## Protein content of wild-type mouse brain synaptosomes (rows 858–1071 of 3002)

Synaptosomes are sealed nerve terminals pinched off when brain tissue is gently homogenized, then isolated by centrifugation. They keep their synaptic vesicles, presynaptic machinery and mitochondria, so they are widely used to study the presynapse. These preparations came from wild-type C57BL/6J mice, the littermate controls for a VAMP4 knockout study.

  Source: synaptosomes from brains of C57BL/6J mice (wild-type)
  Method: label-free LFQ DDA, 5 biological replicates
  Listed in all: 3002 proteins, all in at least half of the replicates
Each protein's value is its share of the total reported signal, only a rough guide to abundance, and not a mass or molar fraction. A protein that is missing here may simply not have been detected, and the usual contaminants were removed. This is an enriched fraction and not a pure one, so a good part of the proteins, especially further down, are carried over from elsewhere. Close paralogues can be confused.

| Rank | Gene name | Protein | Amount (ppm) | Found in |
| --- | --- | --- | --- | --- |
| 858 | Ugp2 | UTP--glucose-1-phosphate uridylyltransferase | 110 | 5/5 |
| 859 | Eif5a/Eif5a2 | Eukaryotic translation initiation factor 5A-1 | 110 | 5/5 |
| 860 | Blmh | Bleomycin hydrolase | 110 | 5/5 |
| 861 | Slc17a6 | Vesicular glutamate transporter 2 | 110 | 5/5 |
| 862 | Syn3 | Synapsin-3 | 110 | 5/5 |
| 863 | Snph | Syntaphilin | 110 | 5/5 |
| 864 | Ubqln2 | Ubiquilin-2 | 110 | 5/5 |
| 865 | Rab18 | Ras-related protein Rab-18 | 110 | 5/5 |
| 866 | Iqsec2 | IQ motif and SEC7 domain-containing protein 2 | 110 | 5/5 |
| 867 | Dbnl | Drebrin-like protein | 110 | 5/5 |
| 868 | Scai | Protein SCAI | 110 | 5/5 |
| 869 | Skp1 | S-phase kinase-associated protein 1 | 110 | 5/5 |
| 870 | Abhd12 | Lysophosphatidylserine lipase ABHD12 | 110 | 5/5 |
| 871 | Epn1 | Epsin-1 | 110 | 5/5 |
| 872 | Trim2 | Tripartite motif-containing protein 2 | 110 | 5/5 |
| 873 | Cit | Citron Rho-interacting kinase | 110 | 5/5 |
| 874 | Adgrl1 | Adhesion G protein-coupled receptor L1 | 110 | 5/5 |
| 875 | Cds2 | Phosphatidate cytidylyltransferase 2 | 110 | 5/5 |
| 876 | Psma6 | Proteasome subunit alpha type-6 | 110 | 5/5 |
| 877 | Prps1 | Ribose-phosphate pyrophosphokinase 1 | 110 | 5/5 |
| 878 | Mapre1 | Microtubule-associated protein RP/EB family member 1 | 100 | 5/5 |
| 879 | Mpst | 3-mercaptopyruvate sulfurtransferase | 100 | 5/5 |
| 880 | Dnaja3 | DnaJ homolog subfamily A member 3, mitochondrial | 100 | 5/5 |
| 881 | Ahsa1 | Activator of 90 kDa heat shock protein ATPase homolog 1 | 100 | 5/5 |
| 882 | Stxbp5 | Syntaxin-binding protein 5 | 100 | 5/5 |
| 883 | Pin1 | Peptidyl-prolyl cis-trans isomerase NIMA-interacting 1 | 100 | 5/5 |
| 884 | Tnik | Traf2 and NCK-interacting protein kinase | 100 | 5/5 |
| 885 | Atp5mj | ATP synthase F(0) complex subunit j, mitochondrial | 100 | 5/5 |
| 886 | Relch | RAB11-binding protein RELCH | 100 | 5/5 |
| 887 | Cacng8 | Voltage-dependent calcium channel gamma-8 subunit | 100 | 5/5 |
| 888 | Prune1 | Exopolyphosphatase PRUNE1 | 100 | 5/5 |
| 889 | Lta4h | Leukotriene A-4 hydrolase | 100 | 5/5 |
| 890 | Ppp1r1b | Protein phosphatase 1 regulatory subunit 1B | 100 | 5/5 |
| 891 | Abcb7 | Iron-sulfur clusters transporter ABCB7, mitochondrial | 100 | 5/5 |
| 892 | Psma5 | Proteasome subunit alpha type-5 | 100 | 5/5 |
| 893 | Gna11 | Guanine nucleotide-binding protein subunit alpha-11 | 100 | 5/5 |
| 894 | Slc25a23 | Mitochondrial adenyl nucleotide antiporter SLC25A23 | 100 | 5/5 |
| 895 | Nars1 | Asparagine--tRNA ligase, cytoplasmic | 100 | 5/5 |
| 896 | Prkacb | cAMP-dependent protein kinase catalytic subunit beta | 100 | 5/5 |
| 897 | Pals2 | Protein PALS2 | 100 | 5/5 |
| 898 | Slc25a13 | Electrogenic aspartate/glutamate antiporter SLC25A13, mitochondrial | 100 | 5/5 |
| 899 | Nrgn | Neurogranin | 100 | 5/5 |
| 900 | Tmem30a | Cell cycle control protein 50A | 99 | 5/5 |
| 901 | Lancl1 | Glutathione S-transferase LANCL1 | 99 | 5/5 |
| 902 | Mtcl3 | Microtubule cross-linking factor 3 | 99 | 5/5 |
| 903 | Rab5a | Ras-related protein Rab-5A | 99 | 5/5 |
| 904 | Atad1 | Outer mitochondrial transmembrane helix translocase | 99 | 5/5 |
| 905 | Timm10 | Mitochondrial import inner membrane translocase subunit Tim10 | 99 | 5/5 |
| 906 | Cd200 | OX-2 membrane glycoprotein | 98 | 5/5 |
| 907 | Lingo1 | Leucine-rich repeat and immunoglobulin-like domain-containing nogo receptor-interacting protein 1 | 98 | 5/5 |
| 908 | Cfl2 | Cofilin-2 | 98 | 5/5 |
| 909 | Ranbp1 | Ran-specific GTPase-activating protein | 98 | 5/5 |
| 910 | Pabpc1 | Polyadenylate-binding protein 1 | 98 | 5/5 |
| 911 | Tpp2 | Tripeptidyl-peptidase 2 | 98 | 5/5 |
| 912 | Ap3m2 | AP-3 complex subunit mu-2 | 97 | 5/5 |
| 913 | Kctd16 | BTB/POZ domain-containing protein KCTD16 | 97 | 5/5 |
| 914 | Anxa7 | Annexin A7 | 97 | 5/5 |
| 915 | Srr | Serine racemase | 97 | 5/5 |
| 916 | Pcyox1 | Prenylcysteine oxidase 1 | 97 | 5/5 |
| 917 | C2cd2l | Phospholipid transfer protein C2CD2L | 97 | 5/5 |
| 918 | Hyou1 | Hypoxia up-regulated protein 1 | 96 | 5/5 |
| 919 | Rcn2 | Reticulocalbin-2 | 96 | 5/5 |
| 920 | S100b | Protein S100-B | 96 | 5/5 |
| 921 | Kif1a | Kinesin-like protein KIF1A | 96 | 5/5 |
| 922 | Gng12 | Guanine nucleotide-binding protein G(I)/G(S)/G(O) subunit gamma-12 | 96 | 5/5 |
| 923 | Ckap5 | Cytoskeleton-associated protein 5 | 96 | 5/5 |
| 924 | Timm44 | Mitochondrial import inner membrane translocase subunit TIM44 | 95 | 5/5 |
| 925 | Ppp1cb | Serine/threonine-protein phosphatase PP1-beta catalytic subunit | 95 | 5/5 |
| 926 | Pdk3 | [Pyruvate dehydrogenase (acetyl-transferring)] kinase isozyme 3, mitochondrial | 95 | 5/5 |
| 927 | Ryr2 | Ryanodine receptor 2 | 95 | 5/5 |
| 928 | Srgap3 | SLIT-ROBO Rho GTPase-activating protein 3 | 95 | 5/5 |
| 929 | Slc25a46 | Mitochondrial outer membrane protein SLC25A46 | 95 | 5/5 |
| 930 | Lypla2 | Acyl-protein thioesterase 2 | 95 | 5/5 |
| 931 | Ttc7b | Tetratricopeptide repeat protein 7B | 95 | 5/5 |
| 932 | Dlgap4 | Disks large-associated protein 4 | 95 | 5/5 |
| 933 | Stxbp5l | Syntaxin-binding protein 5-like | 94 | 5/5 |
| 934 | Mt-Cyb | Cytochrome b | 94 | 4/5 |
| 935 | Slc44a1 | Choline transporter-like protein 1 | 94 | 5/5 |
| 936 | Cplx1 | Complexin-1 | 94 | 5/5 |
| 937 | Cacnb4 | Voltage-dependent L-type calcium channel subunit beta-4 | 94 | 5/5 |
| 938 | Clip2 | CAP-Gly domain-containing linker protein 2 | 94 | 5/5 |
| 939 | Cse1l | Exportin-2 | 94 | 5/5 |
| 940 | Itsn1 | Intersectin-1 | 93 | 5/5 |
| 941 | Pdk2 | [Pyruvate dehydrogenase (acetyl-transferring)] kinase isozyme 2, mitochondrial | 93 | 5/5 |
| 942 | Enpp6 | Glycerophosphocholine cholinephosphodiesterase ENPP6 | 93 | 5/5 |
| 943 | Coro1b | Coronin-1B | 93 | 5/5 |
| 944 | Nfs1 | Cysteine desulfurase | 93 | 5/5 |
| 945 | Cdk5 | Cyclin-dependent kinase 5 | 92 | 5/5 |
| 946 | Nipsnap3b | Protein NipSnap homolog 3B | 92 | 5/5 |
| 947 | Ethe1 | Persulfide dioxygenase ETHE1, mitochondrial | 92 | 5/5 |
| 948 | Mccc1 | Methylcrotonoyl-CoA carboxylase subunit alpha, mitochondrial | 92 | 5/5 |
| 949 | Cyb5r1 | NADH-cytochrome b5 reductase 1 | 92 | 5/5 |
| 950 | Gas7 | Growth arrest-specific protein 7 | 91 | 5/5 |
| 951 | Txnrd2 | Thioredoxin reductase 2, mitochondrial | 91 | 5/5 |
| 952 | Grb2 | Growth factor receptor-bound protein 2 | 91 | 5/5 |
| 953 | Ppp2r5e | Serine/threonine-protein phosphatase 2A 56 kDa regulatory subunit epsilon isoform | 91 | 5/5 |
| 954 | Wdr47 | WD repeat-containing protein 47 | 91 | 5/5 |
| 955 | Usp14 | Ubiquitin carboxyl-terminal hydrolase 14 | 91 | 5/5 |
| 956 | Nlgn2 | Neuroligin-2 | 91 | 5/5 |
| 957 | Nebl | LIM zinc-binding domain-containing Nebulette | 90 | 5/5 |
| 958 | Rapgef4 | Rap guanine nucleotide exchange factor 4 | 90 | 5/5 |
| 959 | Eef1g | Elongation factor 1-gamma | 90 | 5/5 |
| 960 | Dusp3 | Dual specificity protein phosphatase 3 | 90 | 5/5 |
| 961 | Adcy5 | Adenylate cyclase type 5 | 90 | 5/5 |
| 962 | Farp1 | FERM, ARHGEF and pleckstrin domain-containing protein 1 | 89 | 5/5 |
| 963 | Rapgef2 | Rap guanine nucleotide exchange factor 2 | 89 | 5/5 |
| 964 | Aspa | Aspartoacylase | 89 | 5/5 |
| 965 | Pde1b | Dual specificity calcium/calmodulin-dependent 3',5'-cyclic nucleotide phosphodiesterase 1B | 89 | 5/5 |
| 966 | Plxna1 | Plexin-A1 | 89 | 5/5 |
| 967 | Sh3bgrl3 | SH3 domain-binding glutamic acid-rich-like protein 3 | 89 | 5/5 |
| 968 | Kcnma1 | Calcium-activated potassium channel subunit alpha-1 | 88 | 5/5 |
| 969 | Psmb1 | Proteasome subunit beta type-1 | 88 | 5/5 |
| 970 | Them4 | Acyl-coenzyme A thioesterase THEM4 | 88 | 5/5 |
| 971 | Slc30a3 | Probable proton-coupled zinc antiporter SLC30A3 | 88 | 5/5 |
| 972 | Timm50 | Mitochondrial import inner membrane translocase subunit TIM50 | 88 | 5/5 |
| 973 | Pck2 | Phosphoenolpyruvate carboxykinase [GTP], mitochondrial | 88 | 5/5 |
| 974 | Por | NADPH--cytochrome P450 reductase | 88 | 5/5 |
| 975 | Gnb4 | Guanine nucleotide-binding protein subunit beta-4 | 87 | 5/5 |
| 976 | Hspa2 | Heat shock-related 70 kDa protein 2 | 87 | 5/5 |
| 977 | Gsn | Gelsolin | 87 | 5/5 |
| 978 | Ube2l3 | Ubiquitin-conjugating enzyme E2 L3 | 87 | 5/5 |
| 979 | Strn | Striatin | 87 | 5/5 |
| 980 | Prdx4 | Peroxiredoxin-4 | 87 | 4/5 |
| 981 | Me1 | NADP-dependent malic enzyme | 86 | 5/5 |
| 982 | Twf2 | Twinfilin-2 | 86 | 5/5 |
| 983 | Mapk3 | Mitogen-activated protein kinase 3 | 86 | 5/5 |
| 984 | Map2k4 | Dual specificity mitogen-activated protein kinase kinase 4 | 86 | 5/5 |
| 985 | Phactr1 | Phosphatase and actin regulator 1 | 86 | 5/5 |
| 986 | Ppm1e | Protein phosphatase 1E | 86 | 5/5 |
| 987 | Epha4 | Ephrin type-A receptor 4 | 85 | 5/5 |
| 988 | Suclg2 | Succinate--CoA ligase [GDP-forming] subunit beta, mitochondrial | 85 | 5/5 |
| 989 | Csnk2b | Casein kinase II subunit beta | 85 | 5/5 |
| 990 | Rras2 | Ras-related protein R-Ras2 | 85 | 5/5 |
| 991 | Gabbr2 | Gamma-aminobutyric acid type B receptor subunit 2 | 85 | 5/5 |
| 992 | Grm2 | Metabotropic glutamate receptor 2 | 84 | 5/5 |
| 993 | Aldh18a1 | Delta-1-pyrroline-5-carboxylate synthase | 84 | 5/5 |
| 994 | Rab3b | Ras-related protein Rab-3B | 84 | 5/5 |
| 995 | Dynll1 | Dynein light chain 1, cytoplasmic | 84 | 5/5 |
| 996 | Tomm22 | Mitochondrial import receptor subunit TOM22 homolog | 84 | 5/5 |
| 997 | Acadm | Medium-chain specific acyl-CoA dehydrogenase, mitochondrial | 84 | 5/5 |
| 998 | Prkca | Protein kinase C alpha type | 84 | 5/5 |
| 999 | G6pdx | Glucose-6-phosphate 1-dehydrogenase X | 84 | 5/5 |
| 1000 | Thnsl1 | Threonine synthase-like 1 | 84 | 5/5 |
| 1001 | Ide | Insulin-degrading enzyme | 84 | 5/5 |
| 1002 | Cntn2 | Contactin-2 | 84 | 5/5 |
| 1003 | Slc2a1 | Solute carrier family 2, facilitated glucose transporter member 1 | 84 | 5/5 |
| 1004 | Fbxo2 | F-box only protein 2 | 84 | 5/5 |
| 1005 | Atcay | Caytaxin | 84 | 5/5 |
| 1006 | Cntfr | Ciliary neurotrophic factor receptor subunit alpha | 83 | 5/5 |
| 1007 | Mtatp6 | ATP synthase F(0) complex subunit a | 83 | 5/5 |
| 1008 | Lactb | Serine beta-lactamase-like protein LACTB, mitochondrial | 83 | 5/5 |
| 1009 | Ddb1 | DNA damage-binding protein 1 | 83 | 5/5 |
| 1010 | Hmox2 | Heme oxygenase 2 | 83 | 5/5 |
| 1011 | Kalrn | Kalirin | 83 | 5/5 |
| 1012 | Acsl1 | Long-chain-fatty-acid--CoA ligase 1 | 83 | 5/5 |
| 1013 | Scg2 | Secretogranin-2 | 83 | 5/5 |
| 1014 | Bcap31 | B-cell receptor-associated protein 31 | 82 | 5/5 |
| 1015 | Wars1 | Tryptophan--tRNA ligase, cytoplasmic | 82 | 5/5 |
| 1016 | Myo6 | Unconventional myosin-VI | 82 | 5/5 |
| 1017 | Osbpl1a | Oxysterol-binding protein-related protein 1 | 82 | 5/5 |
| 1018 | Kras | GTPase KRas | 82 | 5/5 |
| 1019 | Hsdl1 | Inactive hydroxysteroid dehydrogenase-like protein 1 | 82 | 5/5 |
| 1020 | Coq9 | Ubiquinone biosynthesis protein COQ9, mitochondrial | 82 | 5/5 |
| 1021 | Dsp | Desmoplakin | 82 | 5/5 |
| 1022 | Scp2 | Sterol carrier protein 2 | 82 | 5/5 |
| 1023 | Ddt | D-dopachrome decarboxylase | 82 | 5/5 |
| 1024 | Cd9 | CD9 antigen | 81 | 5/5 |
| 1025 | Mccc2 | Methylcrotonoyl-CoA carboxylase beta chain, mitochondrial | 81 | 5/5 |
| 1026 | Crk | Adapter molecule crk | 81 | 5/5 |
| 1027 | Psmb5 | Proteasome subunit beta type-5 | 81 | 5/5 |
| 1028 | Paics | Bifunctional phosphoribosylaminoimidazole carboxylase/phosphoribosylaminoimidazole succinocarboxamide synthetase | 81 | 5/5 |
| 1029 | Cacng3 | Voltage-dependent calcium channel gamma-3 subunit | 80 | 5/5 |
| 1030 | Ap1m1 | AP-1 complex subunit mu-1 | 80 | 5/5 |
| 1031 | Micos10 | MICOS complex subunit Mic10 | 80 | 5/5 |
| 1032 | Kif5b | Kinesin-1 heavy chain | 80 | 5/5 |
| 1033 | Ykt6 | Synaptobrevin homolog YKT6 | 80 | 5/5 |
| 1034 | Pls3 | Plastin-3 | 80 | 5/5 |
| 1035 | Sacm1l | Phosphatidylinositol-3-phosphatase SAC1 | 80 | 5/5 |
| 1036 | Hcn2 | Potassium/sodium hyperpolarization-activated cyclic nucleotide-gated channel 2 | 80 | 5/5 |
| 1037 | Sipa1l1 | Signal-induced proliferation-associated 1-like protein 1 | 79 | 5/5 |
| 1038 | Hsd17b4 | Peroxisomal multifunctional enzyme type 2 | 79 | 5/5 |
| 1039 | Ndufv3 | NADH dehydrogenase [ubiquinone] flavoprotein 3, mitochondrial | 79 | 5/5 |
| 1040 | Spr | Sepiapterin reductase | 79 | 5/5 |
| 1041 | Psma2 | Proteasome subunit alpha type-2 | 79 | 5/5 |
| 1042 | Tfam | Transcription factor A, mitochondrial | 78 | 5/5 |
| 1043 | Mapk10 | Mitogen-activated protein kinase 10 | 78 | 5/5 |
| 1044 | Brsk1 | Serine/threonine-protein kinase BRSK1 | 78 | 5/5 |
| 1045 | Cops6 | COP9 signalosome complex subunit 6 | 78 | 5/5 |
| 1046 | Dbt | Lipoamide acyltransferase component of branched-chain alpha-keto acid dehydrogenase complex, mitochondrial | 78 | 5/5 |
| 1047 | Hpcal1 | Hippocalcin-like protein 1 | 77 | 5/5 |
| 1048 | Nadk2 | NAD kinase 2, mitochondrial | 77 | 5/5 |
| 1049 | Plppr4 | Phospholipid phosphatase-related protein type 4 | 77 | 5/5 |
| 1050 | Jup | Junction plakoglobin | 77 | 5/5 |
| 1051 | Tsfm | Elongation factor Ts, mitochondrial | 77 | 5/5 |
| 1052 | Cul3 | Cullin-3 | 77 | 5/5 |
| 1053 | Kbtbd11 | Kelch repeat and BTB domain-containing protein 11 | 77 | 5/5 |
| 1054 | Capn2 | Calpain-2 catalytic subunit | 77 | 5/5 |
| 1055 | Pkp4 | Plakophilin-4 | 77 | 5/5 |
| 1056 | Pgd | 6-phosphogluconate dehydrogenase, decarboxylating | 77 | 5/5 |
| 1057 | Tspan7 | Tetraspanin-7 | 76 | 5/5 |
| 1058 | Pcp4 | Calmodulin regulator protein PCP4 | 76 | 5/5 |
| 1059 | Mmut | Methylmalonyl-CoA mutase, mitochondrial | 76 | 5/5 |
| 1060 | Sec22b | Vesicle-trafficking protein SEC22b | 76 | 5/5 |
| 1061 | Rap1gap | Rap1 GTPase-activating protein 1 | 76 | 5/5 |
| 1062 | Dhrs1 | Dehydrogenase/reductase SDR family member 1 | 76 | 5/5 |
| 1063 | Nceh1 | Neutral cholesterol ester hydrolase 1 | 75 | 5/5 |
| 1064 | Gng7 | Guanine nucleotide-binding protein G(I)/G(S)/G(O) subunit gamma-7 | 75 | 5/5 |
| 1065 | Naxe | NAD(P)H-hydrate epimerase | 75 | 5/5 |
| 1066 | Pitrm1 | Presequence protease, mitochondrial | 75 | 5/5 |
| 1067 | Pmpca | Mitochondrial-processing peptidase subunit alpha | 75 | 5/5 |
| 1068 | Crat | Carnitine O-acetyltransferase | 75 | 5/5 |
| 1069 | Pcsk1n | ProSAAS | 74 | 5/5 |
| 1070 | Pgam5 | Serine/threonine-protein phosphatase PGAM5, mitochondrial | 74 | 5/5 |
| 1071 | Nf1 | Neurofibromin | 74 | 5/5 |